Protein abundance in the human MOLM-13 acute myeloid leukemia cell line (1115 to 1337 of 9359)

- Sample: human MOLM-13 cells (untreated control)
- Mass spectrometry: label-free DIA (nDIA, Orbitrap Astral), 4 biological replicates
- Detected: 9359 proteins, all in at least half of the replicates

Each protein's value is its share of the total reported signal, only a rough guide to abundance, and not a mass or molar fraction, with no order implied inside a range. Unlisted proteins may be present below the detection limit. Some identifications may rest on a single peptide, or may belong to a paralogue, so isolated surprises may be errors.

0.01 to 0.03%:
{"Gene name": "ACTL6B", "Name": "Actin-like protein 6B"}
{"Gene name": "ACY1", "Name": "Aminoacylase-1"}
{"Gene name": "ADISSP", "Name": "Adipose-secreted signaling protein"}
{"Gene name": "AIP", "Name": "AH receptor-interacting protein"}
{"Gene name": "AKR7A2", "Name": "Aflatoxin B1 aldehyde reductase member 2"}
{"Gene name": "ANXA4", "Name": "Annexin A4"}
{"Gene name": "AP1G1", "Name": "AP-1 complex subunit gamma-1"}
{"Gene name": "AP2M1", "Name": "AP-2 complex subunit mu"}
{"Gene name": "AP3B1", "Name": "AP-3 complex subunit beta-1"}
{"Gene name": "ARHGEF2", "Name": "Rho guanine nucleotide exchange factor 2"}
{"Gene name": "ARL6IP5", "Name": "PRA1 family protein 3"}
{"Gene name": "ATP1A3", "Name": "Sodium/potassium-transporting ATPase subunit alpha-3"}
{"Gene name": "BAG2", "Name": "BAG family molecular chaperone regulator 2"}
{"Gene name": "BCCIP", "Name": "BRCA2 and CDKN1A-interacting protein"}
{"Gene name": "BCLAF1", "Name": "Bcl-2-associated transcription factor 1"}
{"Gene name": "BLVRB", "Name": "Flavin reductase (NADPH)"}
{"Gene name": "BPI", "Name": "Bactericidal permeability-increasing protein"}
{"Gene name": "BPNT1", "Name": "3'(2'),5'-bisphosphate nucleotidase 1"}
{"Gene name": "BPNT2", "Name": "Golgi-resident adenosine 3',5'-bisphosphate 3'-phosphatase"}
{"Gene name": "BUD31", "Name": "Protein BUD31 homolog"}
{"Gene name": "CARS1", "Name": "Cysteine--tRNA ligase, cytoplasmic"}
{"Gene name": "CCDC47", "Name": "PAT complex subunit CCDC47"}
{"Gene name": "CD48", "Name": "CD48 antigen"}
{"Gene name": "CD63", "Name": "CD63 antigen"}
{"Gene name": "CDC5L", "Name": "Cell division cycle 5-like protein"}
{"Gene name": "CDK2", "Name": "Cyclin-dependent kinase 2"}
{"Gene name": "CHCHD2", "Name": "Coiled-coil-helix-coiled-coil-helix domain-containing protein 2"}
{"Gene name": "CHCHD3", "Name": "MICOS complex subunit MIC19"}
{"Gene name": "CHMP4B", "Name": "Charged multivesicular body protein 4b"}
{"Gene name": "CHORDC1", "Name": "Cysteine and histidine-rich domain-containing protein 1"}
{"Gene name": "CIAPIN1", "Name": "Anamorsin"}
{"Gene name": "CLPP", "Name": "ATP-dependent Clp protease proteolytic subunit, mitochondrial"}
{"Gene name": "CNPY2", "Name": "Protein canopy homolog 2"}
{"Gene name": "COX6B1", "Name": "Cytochrome c oxidase subunit 6B1"}
{"Gene name": "COX6C", "Name": "Cytochrome c oxidase subunit 6C"}
{"Gene name": "CPNE5", "Name": "Copine-5"}
{"Gene name": "CPPED1", "Name": "Serine/threonine-protein phosphatase CPPED1"}
{"Gene name": "CPSF1", "Name": "Cleavage and polyadenylation specificity factor subunit 1"}
{"Gene name": "CPSF3", "Name": "Cleavage and polyadenylation specificity factor subunit 3"}
{"Gene name": "CSDE1", "Name": "Cold shock domain-containing protein E1"}
{"Gene name": "CSK", "Name": "Tyrosine-protein kinase CSK"}
{"Gene name": "CSTF2", "Name": "Cleavage stimulation factor subunit 2"}
{"Gene name": "CTSB", "Name": "Cathepsin B"}
{"Gene name": "CTSC", "Name": "Dipeptidyl peptidase 1"}
{"Gene name": "CYFIP2", "Name": "Cytoplasmic FMR1-interacting protein 2"}
{"Gene name": "CYP51A1", "Name": "Lanosterol 14-alpha demethylase"}
{"Gene name": "DAP3", "Name": "Small ribosomal subunit protein mS29"}
{"Gene name": "DARS2", "Name": "Aspartate--tRNA ligase, mitochondrial"}
{"Gene name": "DBN1", "Name": "Drebrin"}
{"Gene name": "DCPS", "Name": "m7GpppX diphosphatase"}
{"Gene name": "DCTPP1", "Name": "dCTP pyrophosphatase 1"}
{"Gene name": "DDX18", "Name": "ATP-dependent RNA helicase DDX18"}
{"Gene name": "DDX19A", "Name": "ATP-dependent RNA helicase DDX19A"}
{"Gene name": "DDX27", "Name": "Probable ATP-dependent RNA helicase DDX27"}
{"Gene name": "DDX47", "Name": "Probable ATP-dependent RNA helicase DDX47"}
{"Gene name": "DERA", "Name": "Deoxyribose-phosphate aldolase"}
{"Gene name": "DERL1", "Name": "Derlin-1"}
{"Gene name": "DLAT", "Name": "Dihydrolipoyllysine-residue acetyltransferase component of pyruvate dehydrogenase complex, mitochondrial"}
{"Gene name": "DNAJA2", "Name": "DnaJ homolog subfamily A member 2"}
{"Gene name": "DNAJC3", "Name": "DnaJ homolog subfamily C member 3"}
{"Gene name": "DNAJC7", "Name": "DnaJ homolog subfamily C member 7"}
{"Gene name": "DNAJC8", "Name": "DnaJ homolog subfamily C member 8"}
{"Gene name": "DNAJC9", "Name": "DnaJ homolog subfamily C member 9"}
{"Gene name": "DNMT1", "Name": "DNA (cytosine-5)-methyltransferase 1"}
{"Gene name": "DPM1", "Name": "Dolichol-phosphate mannosyltransferase subunit 1"}
{"Gene name": "DPP3", "Name": "Dipeptidyl peptidase 3"}
{"Gene name": "DRG1", "Name": "Developmentally-regulated GTP-binding protein 1"}
{"Gene name": "DYNLL1", "Name": "Dynein light chain 1, cytoplasmic"}
{"Gene name": "DYNLL2", "Name": "Dynein light chain 2, cytoplasmic"}
{"Gene name": "EBP", "Name": "3-beta-hydroxysteroid-Delta(8),Delta(7)-isomerase"}
{"Gene name": "ECHS1", "Name": "Enoyl-CoA hydratase, mitochondrial"}
{"Gene name": "EIF2A", "Name": "Eukaryotic translation initiation factor 2A"}
{"Gene name": "EPHX1", "Name": "Epoxide hydrolase 1"}
{"Gene name": "ETHE1", "Name": "Persulfide dioxygenase ETHE1, mitochondrial"}
{"Gene name": "EXOSC3", "Name": "Exosome complex component RRP40"}
{"Gene name": "FDFT1", "Name": "Squalene synthase"}
{"Gene name": "FIP1L1", "Name": "Pre-mRNA 3'-end-processing factor FIP1"}
{"Gene name": "FIS1", "Name": "Mitochondrial fission 1 protein"}
{"Gene name": "FKBP2", "Name": "Peptidyl-prolyl cis-trans isomerase FKBP2"}
{"Gene name": "FLII", "Name": "Protein flightless-1 homolog"}
{"Gene name": "FXR2", "Name": "RNA-binding protein FXR2"}
{"Gene name": "GGCT", "Name": "Gamma-glutamylcyclotransferase"}
{"Gene name": "GOT1", "Name": "Aspartate aminotransferase, cytoplasmic"}
{"Gene name": "GPX1", "Name": "Glutathione peroxidase 1"}
{"Gene name": "GRB2", "Name": "Growth factor receptor-bound protein 2"}
{"Gene name": "GSN", "Name": "Gelsolin"}
{"Gene name": "GSTK1", "Name": "Glutathione S-transferase kappa 1"}
{"Gene name": "H2BC20P/H2BC19P", "Name": "Putative histone H2B type 2-C"}
{"Gene name": "H3-7", "Name": "Histone H3-7"}
{"Gene name": "HCLS1", "Name": "Hematopoietic lineage cell-specific protein"}
{"Gene name": "HGH1", "Name": "Protein HGH1 homolog"}
{"Gene name": "HIBADH", "Name": "3-hydroxyisobutyrate dehydrogenase, mitochondrial"}
{"Gene name": "HLA-H", "Name": "Putative HLA class I histocompatibility antigen, alpha chain H"}
{"Gene name": "HM13", "Name": "Signal peptide peptidase"}
{"Gene name": "HPCAL1", "Name": "Hippocalcin-like protein 1"}
{"Gene name": "HSPA14", "Name": "Heat shock 70 kDa protein 14"}
{"Gene name": "IDH3A", "Name": "Isocitrate dehydrogenase [NAD] subunit alpha, mitochondrial"}
{"Gene name": "IPO9", "Name": "Importin-9"}
{"Gene name": "IRF2BP2", "Name": "Interferon regulatory factor 2-binding protein 2"}
{"Gene name": "JPT2", "Name": "Jupiter microtubule associated homolog 2"}
{"Gene name": "KIF5B", "Name": "Kinesin-1 heavy chain"}
{"Gene name": "KPNA3", "Name": "Importin subunit alpha-4"}
{"Gene name": "KRT8", "Name": "Keratin, type II cytoskeletal 8"}
{"Gene name": "LOC102724159", "Name": "Utp12 domain-containing protein"}
{"Gene name": "LONP1", "Name": "Lon protease homolog, mitochondrial"}
{"Gene name": "LRRC47", "Name": "Leucine-rich repeat-containing protein 47"}
{"Gene name": "LSM5", "Name": "U6 snRNA-associated Sm-like protein LSm5"}
{"Gene name": "LUC7L3", "Name": "Luc7-like protein 3"}
{"Gene name": "MAD2L1", "Name": "Mitotic spindle assembly checkpoint protein MAD2A"}
{"Gene name": "MAPK1", "Name": "Mitogen-activated protein kinase 1"}
{"Gene name": "MIX23", "Name": "Protein MIX23"}
{"Gene name": "MLEC", "Name": "Malectin"}
{"Gene name": "MOB1B", "Name": "MOB kinase activator 1B"}
{"Gene name": "MPST", "Name": "3-mercaptopyruvate sulfurtransferase"}
{"Gene name": "MRI1", "Name": "Methylthioribose-1-phosphate isomerase"}
{"Gene name": "MRPL1", "Name": "Large ribosomal subunit protein uL1m"}
{"Gene name": "MRPL38", "Name": "Large ribosomal subunit protein mL38"}
{"Gene name": "MRPS23", "Name": "Small ribosomal subunit protein mS23"}
{"Gene name": "MRPS34", "Name": "Small ribosomal subunit protein mS34"}
{"Gene name": "MTA2", "Name": "Metastasis-associated protein MTA2"}
{"Gene name": "MTREX", "Name": "Exosome RNA helicase MTR4"}
{"Gene name": "NAA50", "Name": "N-alpha-acetyltransferase 50"}
{"Gene name": "NAE1", "Name": "NEDD8-activating enzyme E1 regulatory subunit"}
{"Gene name": "NCSTN", "Name": "Nicastrin"}
{"Gene name": "NDRG1", "Name": "Protein NDRG1"}
{"Gene name": "NDUFA11", "Name": "NADH dehydrogenase [ubiquinone] 1 alpha subcomplex subunit 11"}
{"Gene name": "NDUFA13", "Name": "NADH dehydrogenase [ubiquinone] 1 alpha subcomplex subunit 13"}
{"Gene name": "NDUFB10", "Name": "NADH dehydrogenase [ubiquinone] 1 beta subcomplex subunit 10"}
{"Gene name": "NDUFS2", "Name": "NADH dehydrogenase [ubiquinone] iron-sulfur protein 2, mitochondrial"}
{"Gene name": "NDUFV1", "Name": "NADH dehydrogenase [ubiquinone] flavoprotein 1, mitochondrial"}
{"Gene name": "NHERF1", "Name": "Na(+)/H(+) exchange regulatory cofactor NHE-RF1"}
{"Gene name": "NKX3-1", "Name": "Homeobox protein Nkx-3.1"}
{"Gene name": "NLN", "Name": "Neurolysin, mitochondrial"}
{"Gene name": "NMT2", "Name": "Glycylpeptide N-tetradecanoyltransferase 2"}
{"Gene name": "NNT", "Name": "NAD(P) transhydrogenase, mitochondrial"}
{"Gene name": "NOL7", "Name": "U3 small nucleolar RNA-associated protein NOL7"}
{"Gene name": "NOMO2", "Name": "BOS complex subunit NOMO2"}
{"Gene name": "NSDHL", "Name": "Sterol-4-alpha-carboxylate 3-dehydrogenase, decarboxylating"}
{"Gene name": "NSFL1C", "Name": "NSFL1 cofactor p47"}
{"Gene name": "NUP155", "Name": "Nuclear pore complex protein Nup155"}
{"Gene name": "NUP205", "Name": "Nuclear pore complex protein Nup205"}
{"Gene name": "NUP50", "Name": "Nuclear pore complex protein Nup50"}
{"Gene name": "OAT", "Name": "Ornithine aminotransferase, mitochondrial"}
{"Gene name": "OCIAD2", "Name": "OCIA domain-containing protein 2"}
{"Gene name": "P4HA1", "Name": "Prolyl 4-hydroxylase subunit alpha-1"}
{"Gene name": "PAK1", "Name": "Serine/threonine-protein kinase PAK 1"}
{"Gene name": "PAPSS1", "Name": "Bifunctional 3'-phosphoadenosine 5'-phosphosulfate synthase 1"}
{"Gene name": "PARVG", "Name": "Gamma-parvin"}
{"Gene name": "PDCD6", "Name": "Programmed cell death protein 6"}
{"Gene name": "PDHB", "Name": "Pyruvate dehydrogenase E1 component subunit beta, mitochondrial"}
{"Gene name": "PES1", "Name": "Pescadillo homolog"}
{"Gene name": "PHYHIP", "Name": "Phytanoyl-CoA hydroxylase-interacting protein"}
{"Gene name": "PNPLA8", "Name": "Calcium-independent phospholipase A2-gamma"}
{"Gene name": "POLR1D", "Name": "DNA-directed RNA polymerases I and III subunit RPAC2"}
{"Gene name": "PPM1G", "Name": "Protein phosphatase 1G"}
{"Gene name": "PPME1", "Name": "Protein phosphatase methylesterase 1"}
{"Gene name": "PPP1CC", "Name": "Serine/threonine-protein phosphatase PP1-gamma catalytic subunit"}
{"Gene name": "PPP1R7", "Name": "Protein phosphatase 1 regulatory subunit 7"}
{"Gene name": "PPP5C", "Name": "Serine/threonine-protein phosphatase 5"}
{"Gene name": "PPT1", "Name": "Palmitoyl-protein thioesterase 1"}
{"Gene name": "PREP", "Name": "Prolyl endopeptidase"}
{"Gene name": "PRPF4", "Name": "U4/U6 small nuclear ribonucleoprotein Prp4"}
{"Gene name": "PRSS57", "Name": "Serine protease 57"}
{"Gene name": "PSMG1", "Name": "Proteasome assembly chaperone 1"}
{"Gene name": "PTRHD1", "Name": "Putative peptidyl-tRNA hydrolase PTRHD1"}
{"Gene name": "PUS1", "Name": "Pseudouridylate synthase 1 homolog"}
{"Gene name": "PYGB", "Name": "Glycogen phosphorylase, brain form"}
{"Gene name": "RAB1A", "Name": "Ras-related protein Rab-1A"}
{"Gene name": "RAB35", "Name": "Ras-related protein Rab-35"}
{"Gene name": "RAP1GDS1", "Name": "Rap1 GTPase-GDP dissociation stimulator 1"}
{"Gene name": "RECQL", "Name": "ATP-dependent DNA helicase Q1"}
{"Gene name": "REEP5", "Name": "Receptor expression-enhancing protein 5"}
{"Gene name": "RGPD8", "Name": "RANBP2-like and GRIP domain-containing protein 8"}
{"Gene name": "RIDA", "Name": "2-iminobutanoate/2-iminopropanoate deaminase"}
{"Gene name": "RNASEH2C", "Name": "Ribonuclease H2 subunit C"}
{"Gene name": "RPL36AL", "Name": "Ribosomal protein eL42-like"}
{"Gene name": "RRBP1", "Name": "Ribosome-binding protein 1"}
{"Gene name": "SACM1L", "Name": "Phosphatidylinositol-3-phosphatase SAC1"}
{"Gene name": "SAE1", "Name": "SUMO-activating enzyme subunit 1"}
{"Gene name": "SDHA", "Name": "Succinate dehydrogenase [ubiquinone] flavoprotein subunit, mitochondrial"}
{"Gene name": "SDHB", "Name": "Succinate dehydrogenase [ubiquinone] iron-sulfur subunit, mitochondrial"}
{"Gene name": "SEC24C", "Name": "Protein transport protein Sec24C"}
{"Gene name": "SGTA", "Name": "Small glutamine-rich tetratricopeptide repeat-containing protein alpha"}
{"Gene name": "SLC35B2", "Name": "Adenosine 3'-phospho 5'-phosphosulfate transporter 1"}
{"Gene name": "SLC7A5", "Name": "Large neutral amino acids transporter small subunit 1"}
{"Gene name": "SMARCB1", "Name": "SWI/SNF-related matrix-associated actin-dependent regulator of chromatin subfamily B member 1"}
{"Gene name": "SMU1", "Name": "WD40 repeat-containing protein SMU1"}
{"Gene name": "SNRNP40", "Name": "U5 small nuclear ribonucleoprotein 40 kDa protein"}
{"Gene name": "SNRPF", "Name": "Small nuclear ribonucleoprotein F"}
{"Gene name": "SPCS3", "Name": "Signal peptidase complex subunit 3"}
{"Gene name": "SPN", "Name": "Leukosialin"}
{"Gene name": "SPTAN1", "Name": "Spectrin alpha chain, non-erythrocytic 1"}
{"Gene name": "SRP68", "Name": "Signal recognition particle subunit SRP68"}
{"Gene name": "SRP72", "Name": "Signal recognition particle subunit SRP72"}
{"Gene name": "SRSF11", "Name": "Serine/arginine-rich splicing factor 11"}
{"Gene name": "SRSF5", "Name": "Serine/arginine-rich splicing factor 5"}
{"Gene name": "STAT3", "Name": "Signal transducer and activator of transcription 3"}
{"Gene name": "STT3B", "Name": "Dolichyl-diphosphooligosaccharide--protein glycosyltransferase subunit STT3B"}
{"Gene name": "SUCLG1", "Name": "Succinate--CoA ligase [ADP/GDP-forming] subunit alpha, mitochondrial"}
{"Gene name": "SUMO1", "Name": "Small ubiquitin-related modifier 1"}
{"Gene name": "TBL1XR1", "Name": "F-box-like/WD repeat-containing protein TBL1XR1"}
{"Gene name": "TECR", "Name": "Very-long-chain enoyl-CoA reductase"}
{"Gene name": "THOC2", "Name": "THO complex subunit 2"}
{"Gene name": "THRAP3", "Name": "Thyroid hormone receptor-associated protein 3"}
{"Gene name": "TIAL1", "Name": "Nucleolysin TIAR"}
{"Gene name": "TM9SF2", "Name": "Transmembrane 9 superfamily member 2"}
{"Gene name": "TMOD3", "Name": "Tropomodulin-3"}
{"Gene name": "TSFM", "Name": "Elongation factor Ts, mitochondrial"}
{"Gene name": "TTLL12", "Name": "Tubulin--tyrosine ligase-like protein 12"}
{"Gene name": "UBE2O", "Name": "(E3-independent) E2 ubiquitin-conjugating enzyme"}
{"Gene name": "UBQLN1", "Name": "Ubiquilin-1"}
{"Gene name": "UFL1", "Name": "E3 UFM1-protein ligase 1"}
{"Gene name": "UPF1", "Name": "Regulator of nonsense transcripts 1"}
{"Gene name": "UQCRB", "Name": "Cytochrome b-c1 complex subunit 7"}
{"Gene name": "UQCRFS1P1", "Name": "Putative cytochrome b-c1 complex subunit Rieske-like protein 1"}
{"Gene name": "USP10", "Name": "Ubiquitin carboxyl-terminal hydrolase 10"}
{"Gene name": "VPS25", "Name": "Vacuolar protein-sorting-associated protein 25"}
{"Gene name": "VRK1", "Name": "Serine/threonine-protein kinase VRK1"}
{"Gene name": "WAS", "Name": "Actin nucleation-promoting factor WAS"}
{"Gene name": "WASHC5", "Name": "WASH complex subunit 5"}
{"Gene name": "WDR77", "Name": "Methylosome protein WDR77"}
{"Gene name": "XPOT", "Name": "Exportin-T"}
{"Gene name": "ZBTB25", "Name": "Zinc finger and BTB domain-containing protein 25"}